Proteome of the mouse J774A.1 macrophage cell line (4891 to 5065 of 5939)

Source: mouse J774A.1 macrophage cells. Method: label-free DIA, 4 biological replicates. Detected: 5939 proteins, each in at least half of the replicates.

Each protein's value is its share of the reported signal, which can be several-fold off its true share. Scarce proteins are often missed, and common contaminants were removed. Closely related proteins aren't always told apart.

Vps37c (Vacuolar protein sorting-associated protein 37C) [Q8R105]: 4.4 ppm; Rpap1 (RNA polymerase II-associated protein 1) [Q80TE0]: 4.4 ppm, detected in 3 of 4; Ubn2 (Ubinuclein-2) [Q80WC1]: 4.4 ppm; Filip1l (Filamin A-interacting protein 1-like) [Q6P6L0]: 4.3 ppm; Q9CRC3 (UPF0235 protein C15orf40 homolog): 4.3 ppm, detected in 3 of 4; Phactr4 (Phosphatase and actin regulator 4) [Q501J7]: 4.3 ppm, detected in 3 of 4; Akap9 (A-kinase anchor protein 9) [Q70FJ1]: 4.3 ppm; Ino80c (INO80 complex subunit C) [Q8BHA0]: 4.3 ppm; Etnk1 (Ethanolamine kinase 1) [Q9D4V0]: 4.3 ppm, detected in 3 of 4; Mtnd1 (NADH-ubiquinone oxidoreductase chain 1) [P03888]: 4.3 ppm, detected in 3 of 4; Dtl (Denticleless protein homolog) [Q3TLR7]: 4.3 ppm; Wdr73 (Integrator complex assembly factor WDR73) [Q9CWR1]: 4.3 ppm, detected in 3 of 4; Ndufv3 (NADH dehydrogenase [ubiquinone] flavoprotein 3, mitochondrial) [Q8BK30]: 4.3 ppm, detected in 3 of 4; Vps37a (Vacuolar protein sorting-associated protein 37A) [Q8CHS8]: 4.3 ppm, detected in 3 of 4; Nr2c2 (Nuclear receptor subfamily 2 group C member 2) [P49117]: 4.3 ppm; Inpp5b (Type II inositol 1,4,5-trisphosphate 5-phosphatase) [Q8K337]: 4.3 ppm, detected in 3 of 4; Tm2d2 (TM2 domain-containing protein 2) [Q8R0I4]: 4.3 ppm; Kctd5 (BTB/POZ domain-containing protein KCTD5) [Q8VC57]: 4.3 ppm, detected in 3 of 4; Sin3b (Paired amphipathic helix protein Sin3b) [Q62141]: 4.3 ppm; Dph2 (2-(3-amino-3-carboxypropyl)histidine synthase subunit 2) [Q9CR25]: 4.3 ppm; Pld1 (Phospholipase D1) [Q9Z280]: 4.3 ppm, detected in 3 of 4; Trpc4ap (Short transient receptor potential channel 4-associated protein) [Q9JLV2]: 4.3 ppm; Dusp11 (RNA/RNP complex-1-interacting phosphatase) [Q6NXK5]: 4.3 ppm; Tmem161a (Transmembrane protein 161A) [Q8VCA6]: 4.3 ppm; Rgs3 (Regulator of G-protein signaling 3) [Q9DC04]: 4.3 ppm, detected in 3 of 4; Herc2 (E3 ubiquitin-protein ligase HERC2) [Q4U2R1]: 4.3 ppm; Cacul1 (CDK2-associated and cullin domain-containing protein 1) [Q8R0X2]: 4.3 ppm; Brca1 (Breast cancer type 1 susceptibility protein homolog) [P48754]: 4.2 ppm; Aifm2 (Ferroptosis suppressor protein 1) [Q8BUE4]: 4.2 ppm; Actr6 (Actin-related protein 6) [Q9D864]: 4.2 ppm, detected in 2 of 4.
Acss2 (Acetyl-coenzyme A synthetase, cytoplasmic) [Q9QXG4]: 4.2 ppm; Gna12 (Guanine nucleotide-binding protein subunit alpha-12) [P27600]: 4.2 ppm, detected in 3 of 4; Ino80b (INO80 complex subunit B) [Q99PT3]: 4.2 ppm, detected in 3 of 4; Tmem65 (Transmembrane protein 65) [Q4VAE3]: 4.2 ppm; Ece1 (Endothelin-converting enzyme 1) [Q4PZA2]: 4.2 ppm; Dna2 (DNA replication ATP-dependent helicase/nuclease DNA2) [Q6ZQJ5]: 4.2 ppm, detected in 3 of 4; Med14 (Mediator of RNA polymerase II transcription subunit 14) [A2ABV5]: 4.2 ppm; Adissp (Adipose-secreted signaling protein) [Q9D1K7]: 4.2 ppm, detected in 3 of 4; Espl1 (Separin) [P60330]: 4.2 ppm; Abca1 (Phospholipid-transporting ATPase ABCA1) [P41233]: 4.2 ppm, detected in 3 of 4; Usp24 (Ubiquitin carboxyl-terminal hydrolase 24) [B1AY13]: 4.2 ppm; Prkab1 (5'-AMP-activated protein kinase subunit beta-1) [Q9R078]: 4.2 ppm; Siae (Sialate O-acetylesterase) [P70665]: 4.2 ppm, detected in 3 of 4; Fancd2 (Fanconi anemia group D2 protein homolog) [Q80V62]: 4.2 ppm; Xpc (DNA repair protein complementing XP-C cells homolog) [P51612]: 4.2 ppm; Tab1 (TGF-beta-activated kinase 1 and MAP3K7-binding protein 1) [Q8CF89]: 4.2 ppm; Fbln1 (Fibulin-1) [Q08879]: 4.2 ppm; Upf2 (Regulator of nonsense transcripts 2) [A2AT37]: 4.2 ppm; Kat6a (Histone acetyltransferase KAT6A) [Q8BZ21]: 4.2 ppm; Pcnt (Pericentrin) [P48725]: 4.2 ppm; Snx16 (Sorting nexin-16) [Q8C080]: 4.2 ppm; Siva1 (Apoptosis regulatory protein Siva) [O54926]: 4.2 ppm, detected in 3 of 4; Med23 (Mediator of RNA polymerase II transcription subunit 23) [Q80YQ2]: 4.2 ppm; Brd9 (Bromodomain-containing protein 9) [Q3UQU0]: 4.2 ppm, detected in 3 of 4; Ptcd2 (Pentatricopeptide repeat-containing protein 2, mitochondrial) [Q8R3K3]: 4.2 ppm; Ttf1 (Transcription termination factor 1) [Q62187]: 4.1 ppm; Cd300lg (CMRF35-like molecule 9) [Q1ERP8]: 4.1 ppm; Pars2 (Probable proline--tRNA ligase, mitochondrial) [Q8CFI5]: 4.1 ppm; Rigi (Antiviral innate immune response receptor RIG-I) [Q6Q899]: 4.1 ppm, detected in 3 of 4; Ifih1 (Interferon-induced helicase C domain-containing protein 1) [Q8R5F7]: 4.1 ppm.
Mon2 (Protein MON2 homolog) [Q80TL7]: 4.1 ppm, detected in 3 of 4; Mrtfb (Myocardin-related transcription factor B) [P59759]: 4.1 ppm, detected in 3 of 4; Heatr5a (HEAT repeat-containing protein 5A) [Q5PRF0]: 4.1 ppm; Plxnd1 (Plexin-D1) [Q3UH93]: 4.1 ppm; Mgme1 (Mitochondrial genome maintenance exonuclease 1) [Q9CXC3]: 4.1 ppm; Fn3krp (Ketosamine-3-kinase) [Q8K274]: 4.1 ppm; Smad5 (Mothers against decapentaplegic homolog 5) [P97454]: 4.1 ppm, detected in 3 of 4; Cdk13 (Cyclin-dependent kinase 13) [Q69ZA1]: 4.1 ppm; Chd7 (Chromodomain-helicase-DNA-binding protein 7) [A2AJK6]: 4.1 ppm; Wrnip1 (ATPase WRNIP1) [Q91XU0]: 4.1 ppm, detected in 3 of 4; Nenf (Neudesin) [Q9CQ45]: 4.1 ppm; Tnfrsf1b (Tumor necrosis factor receptor superfamily member 1B) [P25119]: 4.1 ppm; Mark3 (MAP/microtubule affinity-regulating kinase 3) [Q03141]: 4.1 ppm; Appl2 (DCC-interacting protein 13-beta) [Q8K3G9]: 4.1 ppm; Slc2a3 (Solute carrier family 2, facilitated glucose transporter member 3) [P32037]: 4.1 ppm; Tubgcp3 (Gamma-tubulin complex component 3) [P58854]: 4.1 ppm; Elavl4 (ELAV-like protein 4) [Q61701]: 4.1 ppm; Fignl1 (Fidgetin-like protein 1) [Q8BPY9]: 4.1 ppm, detected in 3 of 4; Prr12 (Proline-rich protein 12) [E9PYL2]: 4.1 ppm; Kmt2a (Histone-lysine N-methyltransferase 2A) [P55200]: 4.1 ppm; Uaca (Uveal autoantigen with coiled-coil domains and ankyrin repeats) [Q8CGB3]: 4.1 ppm; Naa16 (N-alpha-acetyltransferase 16, NatA auxiliary subunit) [Q9DBB4]: 4.1 ppm, detected in 3 of 4; Kif3b (Kinesin-like protein KIF3B) [Q61771]: 4.1 ppm; Saal1 (Protein SAAL1) [Q9D2C2]: 4.1 ppm, detected in 3 of 4; Mef2d (Myocyte-specific enhancer factor 2D) [Q63943]: 4.1 ppm, detected in 3 of 4; Hdac4 (Histone deacetylase 4) [Q6NZM9]: 4.1 ppm, detected in 3 of 4; Pwwp3a (PWWP domain-containing DNA repair factor 3A) [Q6DID5]: 4.1 ppm; Ifi202 (Interferon-activable protein 202) [Q9R002]: 4.1 ppm; Gstp1 (Glutathione S-transferase P 1) [P19157]: 4.1 ppm, detected in 3 of 4; Tbc1d1 (TBC1 domain family member 1) [Q60949]: 4.1 ppm.
Tec (Tyrosine-protein kinase Tec) [P24604]: 4.1 ppm; St6galnac4 (Alpha-N-acetyl-neuraminyl-2,3-beta-galactosyl-1,3-N-acetyl-galactosaminide alpha-2,6-sialyltransferase) [Q9R2B6]: 4 ppm; Spg11 (Spatacsin) [Q3UHA3]: 4 ppm; Madd (MAP kinase-activating death domain protein) [Q80U28]: 4 ppm; Aldh6a1 (Methylmalonate-semialdehyde/malonate-semialdehyde dehydrogenase [acylating], mitochondrial) [Q9EQ20]: 4 ppm, detected in 3 of 4; Cep78 (Centrosomal protein of 78 kDa) [Q6IRU7]: 4 ppm, detected in 3 of 4; Ppfia3/Ppfia2 (Liprin-alpha-3) [P60469]: 4 ppm; Wrap53 (Telomerase Cajal body protein 1) [Q8VC51]: 4 ppm; Ect2 (Protein ECT2) [Q07139]: 4 ppm; Ears2 (Nondiscriminating glutamyl-tRNA synthetase EARS2, mitochondrial) [Q9CXJ1]: 4 ppm; Ung (Uracil-DNA glycosylase) [P97931]: 4 ppm; Cep85 (Centrosomal protein of 85 kDa) [Q8BMK0]: 4 ppm; Clk1 (Dual specificity protein kinase CLK1) [P22518]: 4 ppm; Calhm2 (Calcium homeostasis modulator protein 2) [Q8VEC4]: 4 ppm, detected in 2 of 4; Nedd1 (Protein NEDD1) [P33215]: 4 ppm, detected in 3 of 4; Nav1 (Neuron navigator 1) [Q8CH77]: 4 ppm, detected in 3 of 4; Elovl1 (Very long chain fatty acid elongase 1) [Q9JLJ5]: 4 ppm; Tmem87a (Transmembrane protein 87A) [Q8BXN9]: 4 ppm, detected in 3 of 4; Pttg1 (Securin) [Q9CQJ7]: 3.9 ppm, detected in 3 of 4; Cd37 (Leukocyte antigen CD37) [Q61470]: 3.9 ppm; Hcfc2 (Host cell factor 2) [Q9D968]: 3.9 ppm; Stx18 (Syntaxin-18) [Q8VDS8]: 3.9 ppm; Nudt14 (Uridine diphosphate glucose pyrophosphatase NUDT14) [Q9D142]: 3.9 ppm, detected in 3 of 4; Epb41l3 (Band 4.1-like protein 3) [Q9WV92]: 3.9 ppm; Tkfc (Triokinase/FMN cyclase) [Q8VC30]: 3.9 ppm; Pex13 (Peroxisomal membrane protein PEX13) [Q9D0K1]: 3.9 ppm; Rnf130 (E3 ubiquitin-protein ligase RNF130) [Q8VEM1]: 3.9 ppm, detected in 3 of 4; Znf148 (Zinc finger protein 148) [Q61624]: 3.9 ppm; Kifap3 (Kinesin-associated protein 3) [P70188]: 3.9 ppm; Tbcel (Tubulin-specific chaperone cofactor E-like protein) [Q8C5W3]: 3.9 ppm, detected in 3 of 4.
Dctn5 (Dynactin subunit 5) [Q9QZB9]: 3.9 ppm; Tank (TRAF family member-associated NF-kappa-B activator) [P70347]: 3.9 ppm, detected in 3 of 4; Pter (N-acetyltaurine hydrolase) [Q60866]: 3.9 ppm; Dtd2 (D-aminoacyl-tRNA deacylase 2) [Q8BHA3]: 3.9 ppm; Vamp5 (Vesicle-associated membrane protein 5) [Q9Z2P8]: 3.9 ppm, detected in 3 of 4; Tmem39b (Transmembrane protein 39B) [Q810L4]: 3.9 ppm; Mindy2 (Ubiquitin carboxyl-terminal hydrolase MINDY-2) [Q6PDI6]: 3.9 ppm; Engase (Cytosolic endo-beta-N-acetylglucosaminidase) [Q8BX80]: 3.9 ppm; Haus1 (HAUS augmin-like complex subunit 1) [Q8BHX1]: 3.9 ppm; Terf2ip (Telomeric repeat-binding factor 2-interacting protein 1) [Q91VL8]: 3.8 ppm; Ccdc174 (Coiled-coil domain-containing protein 174) [Q3U155]: 3.8 ppm, detected in 3 of 4; Rai1 (Retinoic acid-induced protein 1) [Q61818]: 3.8 ppm; Slc44a2 (Choline transporter-like protein 2) [Q8BY89]: 3.8 ppm; Adck5 (Uncharacterized aarF domain-containing protein kinase 5) [Q80V03]: 3.8 ppm; Nck2 (Cytoplasmic protein NCK2) [O55033]: 3.8 ppm, detected in 3 of 4; Med12 (Mediator of RNA polymerase II transcription subunit 12) [A2AGH6]: 3.8 ppm; Xpo4 (Exportin-4) [Q9ESJ0]: 3.8 ppm; Wdr7 (WD repeat-containing protein 7) [Q920I9]: 3.8 ppm; Wbp4 (WW domain-binding protein 4) [Q61048]: 3.8 ppm; Gtf2h3 (General transcription factor IIH subunit 3) [Q8VD76]: 3.8 ppm; Mettl26 (Methyltransferase-like 26) [Q9DCS2]: 3.8 ppm, detected in 2 of 4; Lhpp (Phospholysine phosphohistidine inorganic pyrophosphate phosphatase) [Q9D7I5]: 3.8 ppm, detected in 3 of 4; Clec5a (C-type lectin domain family 5 member A) [Q9R007]: 3.8 ppm; Med6 (Mediator of RNA polymerase II transcription subunit 6) [Q921D4]: 3.8 ppm; Pdss2 (All trans-polyprenyl-diphosphate synthase PDSS2) [Q33DR3]: 3.8 ppm; Rabggtb (Geranylgeranyl transferase type-2 subunit beta) [P53612]: 3.8 ppm, detected in 2 of 4; Lrrc57 (Leucine-rich repeat-containing protein 57) [Q9D1G5]: 3.8 ppm; Hjurp (Holliday junction recognition protein) [Q6PG16]: 3.8 ppm; Dennd2a (DENN domain-containing protein 2A) [Q8C4S8]: 3.8 ppm, detected in 3 of 4; Mrps18c (Small ribosomal subunit protein bS18m) [Q8R2L5]: 3.8 ppm.
Bsdc1 (BSD domain-containing protein 1) [Q80Y55]: 3.8 ppm, detected in 3 of 4; Rps6ka4 (Ribosomal protein S6 kinase alpha-4) [Q9Z2B9]: 3.8 ppm, detected in 3 of 4; Tmem201 (Transmembrane protein 201) [A2A8U2]: 3.8 ppm; Cep43 (Centrosomal protein 43) [Q66JX5]: 3.8 ppm, detected in 3 of 4; Prmt6 (Protein arginine N-methyltransferase 6) [Q6NZB1]: 3.8 ppm; Abhd10 (Palmitoyl-protein thioesterase ABHD10, mitochondrial) [Q6PE15]: 3.8 ppm, detected in 3 of 4; Rnf169 (E3 ubiquitin-protein ligase RNF169) [E9Q7F2]: 3.8 ppm; Bag5 (BAG family molecular chaperone regulator 5) [Q8CI32]: 3.8 ppm; Slc25a17 (Peroxisomal membrane protein PMP34) [O70579]: 3.8 ppm, detected in 3 of 4; Mga (MAX gene-associated protein) [A2AWL7]: 3.7 ppm; Grpel2 (GrpE protein homolog 2, mitochondrial) [O88396]: 3.7 ppm; Tysnd1 (Peroxisomal leader peptide-processing protease) [Q9DBA6]: 3.7 ppm; Dnmt3b (DNA (cytosine-5)-methyltransferase 3B) [O88509]: 3.7 ppm, detected in 3 of 4; Zc2hc1a (Zinc finger C2HC domain-containing protein 1A) [Q8BJH1]: 3.7 ppm, detected in 2 of 4; Dapp1 (Dual adapter for phosphotyrosine and 3-phosphotyrosine and 3-phosphoinositide) [Q9QXT1]: 3.7 ppm, detected in 3 of 4; Xylt1 (Xylosyltransferase 1) [Q811B1]: 3.7 ppm, detected in 3 of 4; Spin1 (Spindlin-1) [Q61142]: 3.7 ppm, detected in 3 of 4; Trmt10a (tRNA methyltransferase 10 homolog A) [Q8C1Z8]: 3.7 ppm; Gpatch1 (G patch domain-containing protein 1) [Q9DBM1]: 3.7 ppm; Pcmtd1 (Protein-L-isoaspartate O-methyltransferase domain-containing protein 1) [P59913]: 3.7 ppm, detected in 3 of 4; Ess2 (Splicing factor ESS-2 homolog) [O70279]: 3.7 ppm; Slc35a3 (UDP-N-acetylglucosamine transporter) [Q8R1T4]: 3.7 ppm; H2-Q8 (H-2 class I histocompatibility antigen, Q8 alpha chain) [P14430]: 3.7 ppm, detected in 2 of 4; Abcd4 (Lysosomal cobalamin transporter ABCD4) [O89016]: 3.7 ppm, detected in 3 of 4; Tsc2 (Tuberin) [Q61037]: 3.7 ppm.